**Mus musculus Tuba4a (Tubulin alpha-4A chain) [P68368] (entries 1 to 286 of 572)**

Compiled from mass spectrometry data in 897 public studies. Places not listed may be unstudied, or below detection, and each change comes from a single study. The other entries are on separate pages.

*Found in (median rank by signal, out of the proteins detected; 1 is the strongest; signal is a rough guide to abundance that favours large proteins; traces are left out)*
  hippocampal neurons | #4 of 8000 (1 study)
  GT1-7 cells | #5 of 3700 (1 study)
  midbrain | #7 of 5100 (1 study)
  mini-oocytes | #16 of 6000 (1 study)
  MEF cells | #17 of 5100 (1 study)
  corpus callosum | #17 of 5100 (2 studies)
  spinal cord macrophages | #25 of 8400 (1 study)
  nucleus pulposus | #20 of 4300 (1 study)
  pancreatic cancer organoids | #23 of 5100 (1 study)
  forebrain excitatory neurons | #22 of 4700 (1 study)
  mast cells | #27 of 6600 (1 study)
  Pfa1 embryonic fibroblasts | #15 of 1900 (1 study)
  lung adenocarcinoma cells | #28 of 5500 (1 study)
  dentate gyrus | #28 of 4700 (1 study)
  pancreatic epithelial cells | #30 of 5400 (1 study)
  hypothalamus | #25 of 3600 (8 studies, middle half 5 to 63)
  hematopoietic progenitor cells | #34 of 6600 (1 study)
  hippocampal CA pyramidal cell layer | #27 of 3800 (1 study)
  γδT17 cells | #36 of 6100 (1 study)
  bone marrow inflammatory monocytes | #38 of 6700 (1 study)
  stomach | #43 of 7700 (3 studies, 37 to 120)
  brainstem | #36 of 5000 (2 studies, 3 to 68)
  colon (Mus musculus with Citrobacter rodentium) | #36 of 4700 (1 study)
  tenocytes | #42 of 6200 (1 study)
  pancreatic cancer cells | #46 of 7100 (1 study)
  intestinal epithelial cells | #47 of 7300 (1 study)
  dentate gyrus granule cell layer | #38 of 3700 (1 study)
  hippocampal graft (Homo sapiens with Mus musculus) | #56 of 7600 (1 study)
  large intestine | #55 of 7300 (1 study)
  paw skin | #57 of 6900 (2 studies, 47 to 67)
  microglia | #54 of 6000 (9 studies, middle half 19 to 1000)
  rod photoreceptors | #24 of 1100 (1 study)
  frontal cortex | #50 of 4200 (3 studies, 24 to 200)
  cerebral microvessels | #39 of 2300 (1 study)
  brain interstitial fluid | #19 of 510 (1 study)
  brain | #57 of 4300 (45 studies, middle half 10 to 170)
  cone photoreceptors | #30 of 1100 (1 study)
  mixed forebrain culture | #52 of 3300 (1 study)
  adipose tissue | #74 of 6500 (1 study)
  striatum | #63 of 4700 (11 studies, middle half 18 to 120)
  hippocampus | #63 of 4100 (47 studies, middle half 16 to 130)
  ovary | #89 of 7900 (1 study)
  gonadal adipose tissue | #81 of 6400 (1 study)
  spinal cord | #60 of 3300 (6 studies, 3 to 83)
  nucleus accumbens | #48 of 1700 (4 studies, 5 to 180)
  cortex | #61 of 2500 (5 studies, 30 to 240)
  sciatic nerve | #92 of 5500 (6 studies, 40 to 1100)
  Hoxb8-derived neutrophils | #81 of 3900 (1 study)
  reticulocytes | #63 of 2000 (1 study)
  pluripotent stem cells | #120 of 7000 (1 study)
  circle of Willis | #92 of 4000 (1 study)
  cerebral cortex | #100 of 4800 (14 studies, middle half 41 to 200)
  cerebellum | #91 of 3600 (11 studies, middle half 34 to 140)
  caudate putamen | #58 of 1500 (1 study)
  forearm bone | #130 of 6400 (1 study)
  femur | #120 of 6200 (1 study)
  medial prefrontal cortex | #79 of 2400 (1 study)
  motor cortex | #74 of 2100 (1 study)
  peripheral nerve | #92 of 2900 (1 study)
  Hoxb8 progenitor cells | #120 of 4800 (1 study)
  pelvis | #140 of 6100 (1 study)
  quadriceps muscle | #99 of 3100 (3 studies, 64 to 140)
  intestinal villus | #57 of 1000 (1 study)
  bone marrow neutrophils | #110 of 3700 (4 studies, 66 to 180)
  prefrontal cortex | #140 of 5600 (4 studies, 57 to 680)
  marginal zone B cells | #130 of 4900 (1 study)
  splenic marginal zone B cells | #130 of 4900 (1 study)
  dorsal root ganglion | #160 of 7900 (3 studies, 55 to 210)
  spleen T cells | #110 of 3300 (1 study)
  medial forebrain bundle | #73 of 1500 (1 study)
  intestinal crypt (Paneth cell-enriched) | #60 of 1000 (1 study)
  intestine | #150 of 6000 (4 studies, 60 to 1400)
  ventral mesencephalon | #76 of 1500 (1 study)
  pancreas | #140 of 4800 (4 studies, 84 to 750)
  left ventricle | #140 of 4700 (6 studies, 90 to 250)
  spleen | #160 of 6300 (12 studies, middle half 26 to 350)
  saliva | #100 of 2700 (1 study)
  Hepa 1-6 cells | #160 of 6100 (2 studies, 65 to 260)
  small intestine | #160 of 6000 (2 studies, 110 to 220)
  calvaria | #140 of 4600 (1 study)
  Paneth cells | #150 of 4600 (1 study)
  Paneth cells (Mus musculus with Salmonella enterica) | #150 of 4600 (1 study)
  intestinal dendritic cells | #56 of 580 (1 study)
  C2C12 cells | #180 of 6100 (2 studies, 47 to 320)
  muscle | #110 of 2200 (2 studies, 95 to 120)
  thalamus | #170 of 5200 (2 studies, 63 to 280)
  full-grown oocytes | #140 of 3200 (2 studies, 17 to 260)
  inhibitory forebrain neurons | #150 of 3800 (1 study)
  right ventricle | #170 of 4800 (4 studies, 120 to 250)
  IMG microglial cells | #220 of 7700 (2 studies, 100 to 350)
  fetal liver HSPCs | #160 of 3800 (1 study)
  gastrocnemius muscle | #130 of 2300 (8 studies, middle half 96 to 160)
  tibialis anterior muscle | #120 of 1900 (4 studies, 110 to 150)
  subcutaneous white adipose tissue | #210 of 6100 (3 studies, 83 to 240)
  rectus femoris muscle | #140 of 2700 (1 study)
  left atrium | #210 of 5300 (2 studies, 88 to 330)
  leukemia stem cells | #220 of 6100 (2 studies, 200 to 240)
  oocytes | #130 of 2000 (8 studies, middle half 19 to 280)
  right atrium | #220 of 5500 (2 studies, 78 to 360)
  subcutaneous adipose tissue | #240 of 6200 (2 studies, 120 to 350)
  somites | #260 of 7500 (1 study)
  anterior presomitic mesoderm | #260 of 7500 (1 study)
  Purkinje cells | #160 of 2600 (1 study)
  somatosensory cortex | #50 of 250 (1 study)
  intestinal smooth muscle | #100 of 960 (1 study)
  germinal vesicle oocytes | #200 of 3800 (2 studies, 140 to 260)
  skeletal muscle | #180 of 3000 (16 studies, middle half 140 to 340)
  posterior presomitic mesoderm | #290 of 7400 (1 study)
  kidney tubules | #270 of 6100 (2 studies, 250 to 280)
  activated T cells | #160 of 2300 (1 study)
  NIH-3T3 cells | #250 of 4900 (7 studies, 27 to 2800)
  heart | #200 of 3300 (36 studies, middle half 140 to 360)
  hippocampal slice culture | #150 of 1800 (1 study)
  monocytic MDSCs | #160 of 1900 (1 study)
  bone marrow | #200 of 2600 (5 studies, 17 to 930)
  KPK cells | #240 of 3700 (1 study)
  lung neutrophils | #260 of 4000 (2 studies, 250 to 270)
  cytotoxic T cells | #350 of 6600 (5 studies, 16 to 470)
  blastocyst | #280 of 4200 (5 studies, 33 to 1300)
  AML12 cells | #270 of 3900 (2 studies, 260 to 280)
  C2C12 myotubes | #260 of 3700 (4 studies, 11 to 720)
  preMegE bone marrow progenitors | #280 of 4200 (1 study)
  morula | #220 of 2400 (4 studies, 9 to 800)
  soleus muscle | #220 of 2500 (8 studies, middle half 160 to 250)
  T-cell blasts | #280 of 4100 (1 study)
  tear fluid | #160 of 1300 (2 studies, 98 to 220)
  kidney | #310 of 4600 (27 studies, middle half 170 to 610)
  J774A.1 cells | #95 of 430 (1 study)
  ventral tegmental area | #270 of 3200 (1 study)
  tendon | #260 of 3000 (2 studies, 71 to 450)
  olfactory bulb | #290 of 3600 (3 studies, 280 to 310)
  lineage-negative bone marrow cells | #310 of 4000 (1 study)
  1-cell embryo | #220 of 2000 (2 studies, 210 to 230)
  2-cell embryo | #220 of 1800 (2 studies, 210 to 230)
  8-cell embryo | #220 of 1900 (4 studies, 180 to 790)
  MII oocytes | #310 of 3800 (4 studies, 37 to 930)
  jejunum | #380 of 5400 (3 studies, 59 to 1200)
  forebrain | #360 of 4700 (2 studies, 50 to 670)
  extensor digitorum longus muscle | #310 of 3400 (2 studies, 290 to 320)
  LSK hematopoietic stem and progenitor cells | #210 of 1500 (1 study)
  cultured hippocampal neurons | #360 of 4400 (1 study)
  4-cell embryo | #230 of 1700 (4 studies, 190 to 760)
  neuroblastoma tumor | #500 of 8200 (2 studies, 11 to 990)
  ascites | #210 of 1500 (2 studies, 160 to 260)
  skin | #290 of 2600 (4 studies, 31 to 570)
  pancreatic islets | #360 of 4100 (6 studies, 17 to 800)
  activated B cells | #500 of 7800 (2 studies, 280 to 720)
  skeletal muscle fibers | #230 of 1700 (2 studies, 190 to 280)
  heart left ventricle | #310 of 2900 (7 studies, 78 to 1100)
  T cells | #410 of 5100 (4 studies, 51 to 2400)
  visceral adipose tissue | #480 of 6300 (2 studies, 120 to 830)
  naive CD4+ T cells | #360 of 3500 (4 studies, 50 to 740)
  abscess interface (Mus musculus with Staphylococcus aureus) | #280 of 2200 (1 study)
  superior mesenteric artery | #310 of 2400 (1 study)
  bronchoalveolar lavage fluid | #270 of 1900 (2 studies, 130 to 410)
  retina | #390 of 3800 (14 studies, middle half 98 to 590)
  muscle-tendon junction | #370 of 3400 (1 study)
  metaphase II oocytes | #260 of 1600 (1 study)
  preCFU-E bone marrow progenitors | #430 of 4400 (1 study)
  MIN6 cells | #490 of 5600 (2 studies, 25 to 950)
  reprogrammed hepatocytes | #400 of 3800 (1 study)
  liver | #430 of 4300 (87 studies, middle half 230 to 720)
  gonadal white adipocytes | #570 of 7600 (1 study)
  triceps brachii muscle | #300 of 2000 (1 study)
  thymus | #590 of 7800 (3 studies, 530 to 1000)
  blood plasma | #210 of 960 (5 studies, 65 to 480)
  CLU177 cells | #440 of 4100 (1 study)
  heart infarct border zone | #370 of 2900 (1 study)
  kidney cortex | #290 of 1700 (2 studies, 270 to 310)
  iKras PDAC cells | #500 of 5100 (1 study)
  primary neurons | #500 of 5000 (2 studies, 480 to 520)
  kidney abscess (Mus musculus with Staphylococcus aureus) | #330 of 2100 (1 study)
  hepatoma cells | #660 of 8600 (1 study)
  cerebrospinal fluid | #320 of 1900 (3 studies, 230 to 430)
  submandibular gland | #450 of 3900 (1 study)
  neural retina | #580 of 6200 (2 studies, 330 to 820)
  lung | #540 of 5400 (20 studies, middle half 68 to 1400)
  cardiomyocytes | #290 of 1600 (4 studies, 250 to 340)
  small intestine epithelium | #490 of 4200 (2 studies, 440 to 540)
  flexor digitorum brevis muscle | #310 of 1700 (1 study)
  cortical thymic epithelial cells | #420 of 2900 (1 study)
  gastric epithelial cells | #520 of 4400 (1 study)
  forepaw | #460 of 3500 (1 study)
  CD8+ T cells | #640 of 6500 (15 studies, middle half 340 to 770)
  cortico-hippocampal neurons | #490 of 3800 (1 study)
  blood progenitor cells | #730 of 8300 (1 study)
  J774A.1 cells (Mus musculus with Mycobacterium smegmatis) | #170 of 430 (1 study)
  late 2-cell embryo | #590 of 5200 (2 studies, 400 to 780)
  C2C12 myoblasts | #340 of 1700 (1 study)
  spleen B cells | #660 of 5900 (2 studies, 560 to 750)
  cochlea | #310 of 1300 (1 study)
  activated splenocytes | #620 of 5000 (1 study)
  alveolar macrophages | #550 of 4000 (1 study)
  prostate | #490 of 3100 (2 studies, 420 to 560)
  late 1-cell embryo | #650 of 5200 (2 studies, 410 to 890)
  bone marrow-derived macrophages | #540 of 3600 (11 studies, middle half 370 to 1200)
  brain endothelial cells | #550 of 3700 (6 studies, 3 to 1000)
  bone marrow monocytes | #590 of 4100 (1 study)
  type II pneumocytes | #380 of 1600 (1 study)
  sublingual gland | #580 of 3900 (1 study)
  hepatocytes | #660 of 4900 (4 studies, 120 to 1200)
  bone marrow stromal cells | #270 of 800 (1 study)
  AML cells | #710 of 5600 (1 study)
  LM3 cells | #740 of 5800 (1 study)
  aorta | #520 of 2800 (6 studies, 150 to 1000)
  CD4+ T cells | #780 of 6100 (9 studies, middle half 330 to 910)
  thoracic aorta | #900 of 7900 (1 study)
  renal proximal tubule cells | #470 of 2000 (1 study)
  RAW264.7 cells | #650 of 3800 (4 studies, 420 to 1400)
  blood plasma (Mus musculus with Candida albicans) | #230 of 450 (1 study)
  colon epithelium (Mus musculus with Citrobacter rodentium) | #850 of 6300 (1 study)
  kidney (Mus musculus with Mouse kidney parvovirus) | #490 of 2100 (1 study)
  KP-1 cells | #650 of 3600 (1 study)
  blood basophils | #660 of 3700 (1 study)
  cornea | #340 of 1000 (2 studies, 120 to 580)
  bone marrow myeloid cells | #190 of 300 (1 study)
  Ba/F3 cells | #790 of 4900 (3 studies, 400 to 1100)
  liver-recruited macrophages | #770 of 4600 (1 study)
  bone marrow-derived macrophages (Mus musculus with Mycobacterium avium) | #520 of 2100 (1 study)
  mIMCD-3 cells | #800 of 5100 (2 studies, 480 to 1100)
  glomerulus | #730 of 4100 (4 studies, 270 to 1700)
  Hoxb8-derived macrophages | #750 of 4300 (1 study)
  embryonic cerebral cortex | #900 of 6200 (2 studies, 56 to 1700)
  colon | #680 of 3400 (11 studies, middle half 300 to 790)
  cultured microglia | #980 of 7000 (1 study)
  podocytes | #1000 of 7400 (1 study)
  cortical GFP-negative cells | #780 of 3900 (2 studies, 750 to 800)
  embryonic stem cells | #870 of 4900 (25 studies, middle half 590 to 1200)
  lens | #710 of 3200 (1 study)
  Th2 cells | #1100 of 7200 (2 studies, 75 to 2100)
  splenic CD4+ T cells | #530 of 1700 (1 study)
  cecum | #840 of 4200 (1 study)
  preosteoclasts | #970 of 5600 (1 study)
  brown adipose tissue | #710 of 3000 (10 studies, middle half 480 to 950)
  naive CD8+ T cells | #910 of 4700 (2 studies, 830 to 990)
  suprachiasmatic nucleus | #520 of 1500 (1 study)
  natural killer cells | #920 of 4600 (1 study)
  back skin | #820 of 3600 (1 study)
  Th17 cells | #760 of 3100 (1 study)
  lens fiber cells | #660 of 2300 (1 study)
  mammary tumor cells | #720 of 2700 (1 study)
  intestinal organoids | #940 of 4600 (3 studies, 210 to 1000)
  RIL-175 cells | #610 of 1900 (1 study)
  B cells | #1100 of 6000 (3 studies, 860 to 1900)
  colon epithelial cells | #980 of 4700 (5 studies, 450 to 1700)
  peritoneal exudate cells | #990 of 4700 (1 study)
  splenic red pulp macrophages | #1200 of 6400 (1 study)
  colon tuft cells | #420 of 830 (1 study)
  gastruloids | #1000 of 5000 (1 study)
  Hoxb8-FL cells | #760 of 2600 (1 study)
  bone marrow-derived dendritic cells | #820 of 2900 (2 studies, 510 to 1100)
  distal colon | #1200 of 6000 (1 study)
  diaphragm | #1200 of 6100 (1 study)
  heart endothelial cells | #450 of 820 (1 study)
  astrocytes | #1300 of 6800 (2 studies, 18 to 2600)
  MPC3 cells | #790 of 2500 (1 study)
  colon enterocytes | #610 of 1500 (1 study)
  bone marrow pro/pre-B cells | #1100 of 4200 (1 study)
  skeletal muscle endothelial cells | #460 of 810 (1 study)
  colon secretory progenitor cells | #550 of 1100 (1 study)
  colon absorptive progenitor cells | #670 of 1600 (1 study)
  macrophages | #1300 of 5500 (2 studies, 530 to 2000)
  small cell lung cancer cells | #1300 of 5700 (1 study)
  proximal colon | #1300 of 5900 (1 study)
  ileum (Mus musculus with Schistosoma mansoni) | #570 of 1100 (1 study)
  fibroblasts | #1600 of 7900 (1 study)
  embryo | #1300 of 5400 (2 studies, 270 to 2400)
  hematopoietic stem cells | #700 of 1500 (3 studies, 370 to 730)
  colon crypt stem cells | #720 of 1600 (1 study)
  lung tumor | #1300 of 5000 (2 studies, 870 to 1800)
  pre-B cells | #1000 of 3000 (2 studies, 900 to 1100)
  B16-F10 cells | #1600 of 7400 (1 study)
  epididymal white adipose tissue | #1500 of 6200 (3 studies, 250 to 2500)
  peritoneal mast cells | #1300 of 4700 (1 study)
  lung fibroblasts | #1600 of 7100 (1 study)
  lung tumor-derived cells | #820 of 1800 (1 study)
  lacrimal gland | #740 of 1500 (1 study)
  activated CD4+ T cells | #1300 of 4600 (2 studies)
  MutuDC cells | #1600 of 6400 (1 study)
  embryo head | #1700 of 7400 (1 study)
  bEnd.3 cells | #1500 of 5300 (2 studies, 120 to 2800)
  cortical neurons | #1500 of 5100 (6 studies, 3 to 3800)
  kidney medullary cells | #1300 of 4200 (1 study)
  oocytes and preimplantation embryos | #1100 of 2600 (1 study)
  synovial fluid | #940 of 2000 (1 study)
  immortalized macrophages | #1300 of 3400 (2 studies, 870 to 1700)